Pseudomonas aeruginosa PA0862 TenA family transcriptional regulator [Q9I579]

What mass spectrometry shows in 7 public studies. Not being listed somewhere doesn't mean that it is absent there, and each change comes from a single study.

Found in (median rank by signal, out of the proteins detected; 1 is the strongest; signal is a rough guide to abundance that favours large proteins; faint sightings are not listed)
cultured cells (Pseudomonas aeruginosa with Pseudomonas phage WCHPA-P1) [rank 920 of 3400 (1 study)]
cultured cells (Pseudomonas aeruginosa with Pseudomonas phage phiKZ) [rank 1800 of 3000 (2 studies, 1600 to 2100)]
cultured cells [rank 2000 of 3300 (5 studies, 1000 to 2200)]

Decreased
oxaborole-resistant mutant 10 vs wild type — Pseudomonas aeruginosa cultured in LB medium to early stationary phase — 1.6x (n=4)
oxaborole-resistant mutant 11 vs wild type — Pseudomonas aeruginosa cultured in LB medium to early stationary phase — 2.1x (n=4)